## Targeted metabolite panel in fasting human serum from a Chinese nutrition cohort

Fasting blood was drawn from adult men and women taking part in a population cohort in Guangzhou, China, that studies diet, gut microbes and cardiometabolic health. The serum was measured with a targeted liquid chromatography–tandem mass spectrometry panel of about 200 metabolites, chosen to cover microbiota-related compounds and key host metabolites. These include amino acids, bile acids, fatty acids, sugars, organic acids and acylcarnitines. Before analysis, samples were treated with 3-nitrophenylhydrazine, which tags carboxyl and carbonyl groups, and each metabolite was quantified against standards.

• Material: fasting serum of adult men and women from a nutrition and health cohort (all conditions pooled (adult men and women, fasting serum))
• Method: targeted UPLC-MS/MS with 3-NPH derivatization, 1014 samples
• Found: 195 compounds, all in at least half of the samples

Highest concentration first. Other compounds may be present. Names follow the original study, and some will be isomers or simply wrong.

• Glucose
• Lactic acid
• Glutamine
• Linoleic acid
• Alanine
• Lysine
• Glycine
• Oleic acid
• Proline
• Valine
• Leucine
• Serine
• Arginine
• 3-Hydroxybutyric acid
• Pyruvic acid
• Threonine
• Palmitic acid
• Ornithine
• Tyrosine
• Histidine
• Tryptophan
• Caprylic acid
• Palmitoleic acid
• Stearic acid
• 2-Hydroxybutyric acid
• Ketoleucine
• cis-Aconitic acid
• Myristic acid
• Phenylalanine
• Citrulline
• Asparagine
• Cystine
• Capric acid
• AMP
• Creatine
• Aspartic acid
• Hydroxypropionic acid
• Carnitine
• Methionine
• 3-Methyl-2-oxovaleric acid
• alpha-Linolenic acid
• Citric acid
• Docosahexaenoic acid
• Acetic acid [seen in 1005 of 1014]
• Oxalic acid
• Pyroglutamic acid
• Glutamic acid
• CAR 2:0
• Arachidonic acid
• Suberic acid
• 2-Oxoglutaric acid
• Acetoacetic acid
• Glyceric acid
• 2-Oxoisovaleric acid
• Lauric acid [seen in 934 of 1014]
• 2-Hydroxy-3-methylbutyric acid
• Glutaconic acid [seen in 974 of 1014]
• Phenylacetic acid
• N1-Methylnicotinamide
• Glycolic acid [seen in 1003 of 1014]
• Adrenic acid
• 2-Hydroxyisobutyric acid [seen in 901 of 1014]
• Acetylglycine
• Docosapentaenoic acid
• S-Methylcysteine
• 3-Aminoisobutanoic acid
• Methylmalonic acid
• 5Z-Dodecenoic acid [seen in 998 of 1014]
• Succinic acid
• beta-Alanine
• PRPP
• Dimethylglycine
• Pipecolic acid
• Guanidoacetic acid
• Gluconolactone [seen in 1012 of 1014]
• Malic acid
• Fructose [seen in 1013 of 1014]
• FA 17:1 [seen in 1013 of 1014]
• Linoelaidic acid [seen in 1012 of 1014]
• Xylose
• gamma-Linolenic acid [seen in 983 of 1014]
• Rhamnose [seen in 961 of 1014]
• Hippuric acid [seen in 1005 of 1014]
• N-Acetylserine
• Sarcosine [seen in 1008 of 1014]
• Pentadecanoic acid [seen in 989 of 1014]
• Aminoadipic acid [seen in 1010 of 1014]
• 10Z-Nonadecenoic acid
• Indoleacetic acid [seen in 1013 of 1014]
• Erythronic acid
• Xylulose [seen in 1012 of 1014]
• Threonic acid
• Glycochenodeoxycholic acid [seen in 1010 of 1014]
• Phenylacetylglutamine
• Fumaric acid [seen in 1008 of 1014]
• Heptadecanoic acid
• Dihomo-gamma-linolenic acid
• Palmitelaidic acid [seen in 981 of 1014]
• Benzoic acid [seen in 1007 of 1014]
• Eicosapentaenoic acid [seen in 988 of 1014]
• Glycocholic acid [seen in 979 of 1014]
• CAR 3:0
• Fructose 1,6-bisphosphate
• Propionic acid [seen in 996 of 1014]
• N-Acetylneuraminic acid
• 5-Aminolevulinic acid [seen in 1011 of 1014]
• Homovanillic acid
• Hydroxyphenyllactic acid [seen in 1009 of 1014]
• Isovaleric acid
• 9E-Tetradecenoic acid [seen in 1006 of 1014]
• Myristoleic acid [seen in 961 of 1014]
• Butyric acid [seen in 1006 of 1014]
• 12-Hydroxystearic acid [seen in 1012 of 1014]
• Maltose or Lactose [seen in 1004 of 1014]
• Isocitric acid
• 3-Hydroxyisovaleric acid [seen in 1013 of 1014]
• Homoserine
• 4-Hydroxyphenylpyruvic acid
• Selenomethionine
• FA 13:0
• N-Acetylaspartic acid
• CAR 10:0 [seen in 1012 of 1014]
• Chenodeoxycholic acid [seen in 980 of 1014]
• 4-Hydroxyphenylacetic acid [seen in 983 of 1014]
• Glutaric acid [seen in 993 of 1014]
• Indole-3-propionic acid [seen in 897 of 1014]
• Methylglutaric acid [seen in 1009 of 1014]
• Nonanoic acid
• Hydrocinnamic acid [seen in 962 of 1014]
• Benzamide
• CAR 18:0
• 3-Methyladipic acid
• 2-Phenylpropionic acid [seen in 975 of 1014]
• Trehalose
• CAR 18:1 [seen in 1013 of 1014]
• CAR 8:0 [seen in 1013 of 1014]
• 2-Hydroxy-2-methylbutyric acid [seen in 1013 of 1014]
• D-2-Hydroxyglutaric acid [seen in 970 of 1014]
• Galactonic acid
• Homocitrulline [seen in 1006 of 1014]
• N-Acetylglutamine
• Deoxycholic acid [seen in 925 of 1014]
• Shikimic acid
• Phenylpyruvic acid [seen in 997 of 1014]
• Phthalic acid [seen in 1007 of 1014]
• Glucaric acid [seen in 956 of 1014]
• CAR 18:2 [seen in 1010 of 1014]
• Mandelic acid [seen in 1012 of 1014]
• Phenyllactic acid
• 2-Hydroxycaproic acid [seen in 1013 of 1014]
• GABA [seen in 1009 of 1014]
• CAR 16:0 [seen in 1008 of 1014]
• Adipic acid [seen in 981 of 1014]
• Glycoursodeoxycholic acid [seen in 952 of 1014]
• Isocaproic acid [seen in 998 of 1014]
• Ricinoleic acid [seen in 1013 of 1014]
• Methylsuccinic acid [seen in 987 of 1014]
• Glycodeoxycholic acid [seen in 936 of 1014]
• Sulfolithocholylglycine [seen in 966 of 1014]
• Glycylproline
• Caproic acid [seen in 1010 of 1014]
• 4-Phenylbutyric acid [seen in 975 of 1014]
• Azelaic acid [seen in 963 of 1014]
• CAR 6:0
• Maleic acid
• Taurocholic acid [seen in 1009 of 1014]
• 2-Oxoadipic acid [seen in 1011 of 1014]
• Taurochenodeoxycholic acid [seen in 1009 of 1014]
• CAR 5:0 [seen in 940 of 1014]
• CAR 12:0 [seen in 1006 of 1014]
• 2-Hydroxyphenylacetic acid [seen in 1010 of 1014]
• Glutarylcarnitine [seen in 978 of 1014]
• 3-(3-Hydroxyphenyl)-3-hydroxypropanoic acid [seen in 990 of 1014]
• Methylmalonylcarnitine
• Sebacic acid [seen in 919 of 1014]
• Pimelic acid [seen in 985 of 1014]
• Tartaric acid [seen in 1013 of 1014]
• Cinnamic acid [seen in 1001 of 1014]
• CAR 6:0;O2 [seen in 999 of 1014]
• Cholic acid [seen in 1012 of 1014]
• Protocatechuic acid [seen in 977 of 1014]
• Hyodeoxycholic acid [seen in 946 of 1014]
• CAR 3:0;DC [seen in 856 of 1014]
• Citramalic acid
• 2-Methylbutyrylcarnitine
• Taurohyodeoxycholic acid [seen in 975 of 1014]
• Methionine sulfoxide [seen in 1001 of 1014]
• 5-Hydroxytryptophan [seen in 766 of 1014]
• 3-Hydroxyisovalerylcarnitine [seen in 1013 of 1014]
• Tauroursodeoxycholic acid [seen in 971 of 1014]
• Malonic acid [seen in 1006 of 1014]
• Picolinic acid [seen in 1013 of 1014]
• Glycohyocholic acid [seen in 839 of 1014]
• CAR 14:0 [seen in 1005 of 1014]
• Undecanoic acid

Glucose leads the list by a wide margin, followed by lactate, glutamine and the common amino acids, as expected for fasting serum. Free long-chain fatty acids such as linoleic, oleic and palmitic acid rank high, and so does the ketone body 3-hydroxybutyrate. Only compounds on the predefined panel were measured, so abundant serum components outside it, such as urea, cholesterol and complex lipids, do not appear.